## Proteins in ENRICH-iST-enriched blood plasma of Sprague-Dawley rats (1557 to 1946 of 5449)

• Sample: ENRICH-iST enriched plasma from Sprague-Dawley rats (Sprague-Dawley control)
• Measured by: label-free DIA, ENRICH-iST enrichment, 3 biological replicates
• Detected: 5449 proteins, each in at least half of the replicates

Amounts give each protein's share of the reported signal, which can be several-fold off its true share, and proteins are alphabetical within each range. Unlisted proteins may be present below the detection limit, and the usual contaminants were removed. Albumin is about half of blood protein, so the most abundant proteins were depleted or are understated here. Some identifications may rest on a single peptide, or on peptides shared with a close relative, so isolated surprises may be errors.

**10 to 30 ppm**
gene_name	name
Abcc1	Multidrug resistance-associated protein 1
Abcg3	ATP-binding cassette, subfamily G (WHITE), member 3
Abhd11	Abhydrolase domain containing 11
Acad9	Complex I assembly factor ACAD9, mitochondrial
Acly	ATP-citrate synthase
Acp1	Low molecular weight phosphotyrosine protein phosphatase
Adgrf5	Adhesion G protein-coupled receptor F5
Aga	N(4)-(Beta-N-acetylglucosaminyl)-L-asparaginase
Agfg1	Arf-GAP domain and FG repeat-containing protein 1
Agps	Alkyldihydroxyacetonephosphate synthase, peroxisomal
Ahcy	Adenosylhomocysteinase
Aimp2	Aminoacyl tRNA synthase complex-interacting multifunctional protein 2
Ak3	GTP:AMP phosphotransferase AK3, mitochondrial
Aldh18a1	Delta-1-pyrroline-5-carboxylate synthase
Ang2	Angiogenin ribonuclease 2
Angptl8	Angiopoietin-like 8
Ankmy2	Ankyrin repeat and MYND domain containing 2
Aox3	Aldehyde oxidase 3
Ap2a1	AP-2 complex subunit alpha
Apbb1ip	Amyloid beta precursor protein binding family B member 1 interacting protein
Aplp2	Amyloid beta precursor like protein 2
App	Amyloid-beta precursor protein
Aqp1	Aquaporin-1
Arap1	ArfGAP with RhoGAP domain, ankyrin repeat and PH domain 1
Arcn1	Coatomer subunit delta
Arfgap2	ADP-ribosylation factor GTPase-activating protein 2
Arhgap10	Rho GTPase activating protein 10
Arhgap25	Rho GTPase activating protein 25
Arl6ip1	ADP-ribosylation factor like GTPase 6 interacting protein 1
Armc6	Armadillo repeat containing 6
Arpc1a	Actin-related protein 2/3 complex subunit 1A
Asph	Aspartate-beta-hydroxylase
Atad3a	ATPase family AAA domain-containing protein 3A
Atic	Bifunctional purine biosynthesis protein ATIC
Atl2	Atlastin GTPase 2
Atox1	Copper transport protein ATOX1
Atp11a	Phospholipid-transporting ATPase
Atp5f1e	ATP synthase F(1) complex subunit epsilon, mitochondrial
Atp5mk	ATP synthase F(0) complex subunit k, mitochondrial
Atp6ap2	Renin receptor
Atp6v1e1	V-type proton ATPase subunit E 1
Aup1	Lipid droplet-regulating VLDL assembly factor AUP1
B3glct	Beta 3-glucosyltransferase
Bag6	Large proline-rich protein BAG6
Bcl2l13	BCL2 like 13
Bet1	BET1 homolog
Birc6	Baculoviral IAP repeat-containing 6
Bles03	UPF0696 protein C11orf68 homolog
Bmp3	Bone morphogenetic protein 3
Bpifa2	BPI fold-containing family A member 2
Brox	BRO1 domain-containing protein BROX
Bzw1	eIF5-mimic protein 2
C1qtnf5	Complement C1q tumor necrosis factor-related protein 5
C2cd2l	C2CD2-like
Cant1	Soluble calcium-activated nucleotidase 1
Caprin1	Caprin-1
Casp3	Caspase-3
Ccdc90b	Coiled-coil domain-containing protein 90B, mitochondrial
Cct7	T-complex protein 1 subunit eta
Cd59	CD59 glycoprotein
Cdipt	CDP-diacylglycerol--inositol 3-phosphatidyltransferase
Cds2	Phosphatidate cytidylyltransferase 2
Cers2	Ceramide synthase 2
Chad	Chondroadherin
Chi3l1	Chitinase-3-like protein 1
Chmp7	Charged multivesicular body protein 7
Clcn3	H(+)/Cl(-) exchange transporter 3
Clec4f	C-type lectin domain family 4 member F
Cnpy3	Canopy FGF signaling regulator 3
Cntn1	Contactin-1
Col10a1	Collagen type X alpha 1 chain
Col15a1	Collagen type XV alpha 1 chain
Col2a1	Collagen alpha-1(II) chain
Comp	Cartilage oligomeric matrix protein
Copb1	Coatomer subunit beta
Copb2	Coatomer subunit beta'
Cops8	COP9 signalosome complex subunit 8
Cox7a2l	Cytochrome c oxidase subunit 7A2 like
Cpt2	Carnitine O-palmitoyltransferase 2, mitochondrial
Creld1	Protein disulfide isomerase Creld1
Csde1	Cold shock domain-containing protein E1
Csf1r	Macrophage colony-stimulating factor 1 receptor
Cstb	Cystatin-B
Cuta	Protein CutA
Cux1-ps1	Protein CASP
Cyfip1	Cytoplasmic FMR1-interacting protein
Dad1	Dolichyl-diphosphooligosaccharide--protein glycosyltransferase subunit DAD1
Daglb	Diacylglycerol lipase-beta
Dcun1d1	DCN1-like protein
Ddx6	DEAD-box helicase 6
Dgkg	Diacylglycerol kinase gamma
Dhfr	Dihydrofolate reductase
Dlg1	Disks large homolog 1
Dnpep	Aspartyl aminopeptidase
Dpp7	Dipeptidyl peptidase 2
Dync1li1	Cytoplasmic dynein 1 light intermediate chain 1
Dync1li2	Cytoplasmic dynein 1 light intermediate chain 2
Dynlt1	Dynein light chain Tctex-type 1
Dyrk1a	Dual specificity tyrosine-phosphorylation-regulated kinase 1A
Ech1	Delta(3,5)-Delta(2,4)-dienoyl-CoA isomerase, mitochondrial
Eif5b	Eukaryotic translation initiation factor 5B
Elavl1	ELAV-like protein 1
Elob	Elongin-B
Emc1	ER membrane protein complex subunit 1
Emc7	ER membrane protein complex subunit 7
Emc8	ER membrane protein complex subunit 8
Eml4	EMAP like 4
ENSRNOG00000062608	Ig-like domain-containing protein
ENSRNOG00000062762	Ig-like domain-containing protein
ENSRNOG00000062976	Ig-like domain-containing protein
ENSRNOG00000065237	Ig-like domain-containing protein
ENSRNOG00000068055	Ig-like domain-containing protein
ENSRNOG00000068221	Ig-like domain-containing protein
ENSRNOG00000069250	Ig-like domain-containing protein
ENSRNOG00000069405	Ig-like domain-containing protein
ENSRNOG00000070721	Ig-like domain-containing protein
Ephx1	Epoxide hydrolase 1
Ezr	Ezrin
F2rl2	Proteinase-activated receptor 3
F2rl3	Proteinase-activated receptor 4
F8	Coagulation factor VIII
Fabp5	Fatty acid-binding protein 5
Fadd	FAS-associated death domain protein
Fahd2a	Oxaloacetate tautomerase Fahd2a, mitochondrial
Fam120a	Family with sequence similarity 120A
Fam172a	Family with sequence similarity 172, member A
Fap	Fibroblast activation protein, alpha
Farsa	Phenylalanine--tRNA ligase alpha subunit
Fat4	FAT atypical cadherin 4
Fbn1	Fibrillin 1
Fkbp3	peptidylprolyl isomerase
Fkbp4	Peptidyl-prolyl cis-trans isomerase FKBP4
Fxn	Frataxin, mitochondrial
G3bp2	G3BP stress granule assembly factor 2
Gabarapl2	Gamma-aminobutyric acid receptor-associated protein-like 2
Gak	Cyclin-G-associated kinase
Gclm	Glutamate--cysteine ligase regulatory subunit
Gde1	Glycerophosphodiester phosphodiesterase 1
Gdi1	Rab GDP dissociation inhibitor alpha
Gga2	Golgi associated, gamma adaptin ear containing, ARF binding protein 2
Gk	Glycerol kinase
Glrx	Glutaredoxin-1
Gmfg	Glia maturation factor gamma
Gnai3	Guanine nucleotide-binding protein G(i) subunit alpha-3
Gnas	Guanine nucleotide-binding protein G(s) subunit alpha isoforms XLas
Gng12	Guanine nucleotide-binding protein subunit gamma
Gns	N-acetylglucosamine-6-sulfatase
Golga7	Golgin subfamily A member 7
Gosr2	Golgi SNAP receptor complex member 2
Grk2	Beta-adrenergic receptor kinase 1
Grk6	G protein-coupled receptor kinase 6
Gspt1	G1 to S phase transition 1
Gsta2	Glutathione S-transferase alpha-2
Gypc	Glycophorin-C
Hdlbp	Vigilin
Hectd3	HECT domain E3 ubiquitin protein ligase 3
Hint3	Adenosine 5'-monophosphoramidase HINT3
Hras	GTPase HRas
Hsph1	Heat shock protein 105 kDa
Iars2	isoleucine--tRNA ligase
Igfbp4	Insulin-like growth factor-binding protein 4
Ilvbl	2-hydroxyacyl-CoA lyase 2
Impdh2	Inosine-5'-monophosphate dehydrogenase 2
Inpp5a	Inositol polyphosphate-5-phosphatase A
Inpp5f	Inositol polyphosphate-5-phosphatase F
Insl3	Insulin-like 3
Irak1	Interleukin-1 receptor-associated kinase 1
Itsn1	Intersectin-1
Itsn2	Intersectin 2
Kcnab1	Voltage-gated potassium channel subunit beta-1
Kdr	Vascular endothelial growth factor receptor 2
Khsrp	Far upstream element-binding protein 2
Klc4	Kinesin light chain 4
Kpnb1	Importin subunit beta-1
Krt8	Keratin, type II cytoskeletal 8
Ktn1	Kinectin 1
Lars1	leucine--tRNA ligase
Lcn5	Epididymal-specific lipocalin-5
Ldlr	Low-density lipoprotein receptor
Lect2	Leukocyte cell-derived chemotaxin 2
Lfng	Beta-1,3-N-acetylglucosaminyltransferase lunatic fringe
Lin7c	Protein lin-7 homolog C
Lmna	Prelamin-A/C
Lnpep	Leucyl-cystinyl aminopeptidase
LOC100361052	Ig-like domain-containing protein
Lonp1	Lon protease homolog, mitochondrial
Lpcat1	Lysophosphatidylcholine acyltransferase 1
Lpp	Lipoma-preferred partner homolog
Lrch4	Leucine rich repeats and calponin homology domain containing 4
Lrrc57	Leucine-rich repeat-containing protein 57
Lrrc8c	Volume-regulated anion channel subunit LRRC8C
Lsm2	U6 snRNA-associated Sm-like protein LSm2
Lsm6	LSM6 homolog, U6 small nuclear RNA and mRNA degradation associated
Lsm7	LSM7 homolog, U6 small nuclear RNA and mRNA degradation associated
Ltbp4	Latent transforming growth factor beta binding protein 4
Lyrm4	LYR motif containing 4
Lyrm7	Complex III assembly factor LYRM7
Manba	Beta-mannosidase
Manf	Mesencephalic astrocyte-derived neurotrophic factor
Map2k4	Dual specificity mitogen-activated protein kinase kinase 4
Map4	Microtubule-associated protein 4
Map4k1	Mitogen-activated protein kinase kinase kinase kinase 1
Mapk3	Mitogen-activated protein kinase 3
Mapkapk2	non-specific serine/threonine protein kinase
Marcksl1	MARCKS-related protein
Mars1	Methionine--tRNA ligase, cytoplasmic
Mat2a	S-adenosylmethionine synthase isoform type-2
Mbp	Myelin basic protein
Metrnl	Meteorin-like protein
Mfap4	Microfibril-associated glycoprotein 4-like
Mgat2	Alpha-1,6-mannosyl-glycoprotein 2-beta-N-acetylglucosaminyltransferase
Mgp	Matrix Gla protein
Micall2	MICAL-like protein 2
Micos13	MICOS complex subunit MIC13
Mospd1	Motile sperm domain-containing protein 1
Mpl	MPL proto-oncogene, thrombopoietin receptor
Mpp7	MAGUK p55 subfamily member 7
Msi2	Musashi RNA-binding protein 2
Msmb	Beta-microseminoprotein
Mtch2	Mitochondrial carrier 2
Mtcl1	Microtubule crosslinking factor 1
Mtdh	Protein LYRIC
Mylk3/Mylk2	Myosin light chain kinase 3
Myo5a	Unconventional myosin-Va
Naa15	N(alpha)-acetyltransferase 15, NatA auxiliary subunit
Naglu	N-acetyl-alpha-glucosaminidase
Nans	N-acetylneuraminate synthase
Nap1l4	Nucleosome assembly protein 1-like 4
Ncam1	Neural cell adhesion molecule 1
Nck1	Cytoplasmic protein
Nckap1	Nck-associated protein 1
Ndufa10	NADH dehydrogenase [ubiquinone] 1 alpha subcomplex subunit 10, mitochondrial
Ndufa11	NADH dehydrogenase [ubiquinone] 1 alpha subcomplex subunit 11
Ndufa5	NADH dehydrogenase [ubiquinone] 1 alpha subcomplex subunit 5
Ndufa9	NADH dehydrogenase [ubiquinone] 1 alpha subcomplex subunit 9, mitochondrial
Ndufab1	Acyl carrier protein
Ndufb1	NADH dehydrogenase [ubiquinone] 1 beta subcomplex subunit 1
Ndufs4	NADH dehydrogenase [ubiquinone] iron-sulfur protein 4, mitochondrial
Ndufv1	NADH dehydrogenase [ubiquinone] flavoprotein 1, mitochondrial
Nedd8	Ubiquitin-like protein NEDD8
Neo1	Neogenin
Nhlrc2	NHL repeat containing 2
Nid1	Nidogen-1
Nid2	Nidogen-2
Nipal3	NIPA-like domain containing 3
Nipsnap2	Glioblastoma amplified sequence
Nrp2	Neuropilin-2
Nsdhl	Sterol-4-alpha-carboxylate 3-dehydrogenase, decarboxylating
Olfml3	Olfactomedin-like protein 3
Osbpl1a	Oxysterol-binding protein-related protein 1
Ostf1	Osteoclast-stimulating factor 1
P2rx1	P2X purinoceptor 1
Palld	Palladin
Pcsk1n	ProSAAS
Pcyox1	Prenylcysteine oxidase 1
Pdcd5	Programmed cell death 5
Pde3a	cGMP-inhibited 3',5'-cyclic phosphodiesterase 3A
Pdhx	Dihydrolipoamide acetyltransferase component of pyruvate dehydrogenase complex
Pdia5	Protein disulfide-isomerase A5
Pdxdc1	Pyridoxal-dependent decarboxylase domain containing 1
Pea15	Astrocytic phosphoprotein PEA-15
Pear1	Platelet endothelial aggregation receptor 1
Pex14	Peroxisomal membrane protein PEX14
Pfdn6	Prefoldin subunit 6
Pi16	Peptidase inhibitor 16
Pikfyve	1-phosphatidylinositol-3-phosphate 5-kinase
Pip4k2b	Phosphatidylinositol 5-phosphate 4-kinase type-2 beta
Plbd1	Phospholipase B-like 1
Plod3	Multifunctional procollagen lysine hydroxylase and glycosyltransferase LH3
Ppie	Peptidyl-prolyl cis-trans isomerase E
Ppm1b	Protein phosphatase 1B
Ppp1r9b	Neurabin-2
Prcp	Prolylcarboxypeptidase
Prkaa1	5'-AMP-activated protein kinase catalytic subunit alpha-1
Prkcd	Protein kinase C delta type
Prrc1	Protein PRRC1
Prrc2c	Proline-rich coiled-coil 2C
Prxl2a	Peroxiredoxin-like 2A
Psma5	Proteasome subunit alpha type-5
Psma6	Proteasome subunit alpha type-6
Psmb10	Proteasome subunit beta type-10
Psmb4	Proteasome subunit beta type-4
Psmc1	26S proteasome regulatory subunit 4
Psmc2	26S proteasome regulatory subunit 7
Psmd11	26S proteasome non-ATPase regulatory subunit 11
Psme1-ps1	Proteasome (prosome, macropain) activator subunit 1 (PA28 alpha), pseudogene 1
Ptpn23	Tyrosine-protein phosphatase non-receptor type 23
Ptrh2	aminoacyl-tRNA hydrolase
Rab11fip1	Rab11 family-interacting protein 1
Rab21	Ras-related protein Rab-21
Rab29	Ras-related protein Rab-7L1
Rab31	Ras-related protein Rab-31
Rab5b	RAB5B, member RAS oncogene family
Rdx	Radixin
Reg3b	Regenerating islet-derived protein 3-beta
Rer1	Protein RER1
Retn	Resistin
Retreg1	Reticulophagy regulator 1
RGD1559575	Similar to novel protein
RGD1560617	Nucleosome assembly protein 1 like 6
RGD1562178	Adenylate kinase 2, mitochondrial
Rgs14	Regulator of G-protein signaling 14
Rhob	Rho-related GTP-binding protein RhoB
Rin3	Ras and Rab interactor 3
Rmdn3	Regulator of microtubule dynamics protein 3
Rnf11	Ring finger protein 11-like 1
Rpl12	Large ribosomal subunit protein uL11
Rps21	Small ribosomal subunit protein eS21
Rtcb	RNA-splicing ligase RtcB homolog
Ruvbl1	RuvB-like 1
Rwdd4	RWD domain-containing protein 4
Sav1	Protein salvador homolog 1
Scarb1	Scavenger receptor class B member 1
Scarb2	Lysosome membrane protein 2
Scfd1	Sec1 family domain-containing protein 1
Scpep1	Retinoid-inducible serine carboxypeptidase
Scyl1	N-terminal kinase-like protein
Sel1l	Protein sel-1 homolog 1
Sema4g	Semaphorin 4G
Septin6	Septin
Sh2d1b2	Uncharacterized LOC102556681
Shoc2	Leucine-rich repeat protein SHOC-2
Sil1	Nucleotide exchange factor SIL1
Sla2	Src-like-adaptor 2
Slc12a4	Solute carrier family 12 member 4
Slc25a11	Mitochondrial 2-oxoglutarate/malate carrier protein
Slc44a1	Choline transporter-like protein 1
Snx1	Sorting nexin-1
Spats2	Spermatogenesis associated, serine-rich 2
Spn	Leukosialin
Srgap3	SLIT-ROBO Rho GTPase activating protein 3
Srm	Spermidine synthase
Srp68	Signal recognition particle subunit SRP68
Srpra	SRP receptor subunit alpha
Ssbp1	Single-stranded DNA-binding protein, mitochondrial
Stat1	Signal transducer and activator of transcription
Stat3	Signal transducer and activator of transcription 3
Stx8	Syntaxin-8
Stxbp3	Syntaxin binding protein 3
Svil	Supervillin
Sypl1	Synaptophysin-like 1
Szrd1	SUZ RNA-binding domain-containing
Taf15	TATA-box binding protein associated factor 15
Tap1	Antigen peptide transporter 1
Tcea1	Transcription elongation factor A protein 1
Tek	receptor protein-tyrosine kinase
Tie1	receptor protein-tyrosine kinase
Tmco1	Calcium load-activated calcium channel
Tmem117	Transmembrane protein 117
Tmem163	Transmembrane protein 163
Tmem205	Transmembrane protein 205
Tmem87a	Transmembrane protein 87A
Tmem9b	TMEM9 domain family, member B
Tnc	Tenascin C
Tollip	Toll-interacting protein
Tor4a	Torsin family 4, member A
Tpp2	Tripeptidyl-peptidase 2
Trim5	Tripartite motif-containing 5
Trnt1	tRNA nucleotidyl transferase 1
Trpc7	Transient receptor potential cation channel, subfamily C, member 7
Tst	Thiosulfate sulfurtransferase
Tuba3a	Tubulin alpha-3 chain
Txn2	Thioredoxin, mitochondrial
Ube2q1	Ubiquitin conjugating enzyme E2 Q1
Ubl4a	Ubiquitin-like protein 4A
Ubqln1	Ubiquilin-1
Ubtd1	Ubiquitin domain-containing protein 1
Ubxn6	UBX domain protein 6
Uggt1	UDP-glucose:glycoprotein glucosyltransferase 1
Upf2	UPF2, regulator of nonsense mediated mRNA decay
Uqcrb	Cytochrome b-c1 complex subunit 7
Usp14	Ubiquitin carboxyl-terminal hydrolase
Vac14	Protein VAC14 homolog
Vav3	Vav guanine nucleotide exchange factor 3
Vim	Vimentin
Vps13a	Vacuolar protein sorting 13 homolog A
Vps25	Vacuolar protein-sorting-associated protein 25
Vps28	Vacuolar protein sorting-associated protein 28 homolog
Vps35	Vacuolar protein sorting-associated protein 35
Vps4a	Vacuolar protein sorting-associated protein 4A
Vti1b	Vesicle transport through interaction with t-SNAREs homolog 1B
Washc2	WASH complex subunit 2
Wwtr1	WW domain containing transcription regulator 1
Xpnpep2	Xaa-Pro aminopeptidase 2
Ybx3	Y-box-binding protein 3
Yipf1	Protein YIPF1
Yipf4	Protein YIPF4
Yod1	Ubiquitin thioesterase OTU1
Zdhhc13	Palmitoyltransferase
Zg16	Zymogen granule membrane protein 16